**Prss46, Serine protease 46, Mus musculus**

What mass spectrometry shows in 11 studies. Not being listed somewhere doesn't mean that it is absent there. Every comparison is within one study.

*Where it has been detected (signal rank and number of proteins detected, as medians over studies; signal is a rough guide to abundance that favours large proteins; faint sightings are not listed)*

sperm | #340 of 4200 (3 studies, 140 to 630)
testis | #1600 of 4400 (6 studies, 880 to 3000)
round spermatids | #2700 of 6100 (2 studies, 2100 to 3300)

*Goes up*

round spermatids vs late diplotene spermatocytes — sorted male germ cells from mouse testis — 29-fold (n=3)

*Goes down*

Mov10l1 conditional knockout vs littermate control — testes of adult mice — 3-fold (n=5)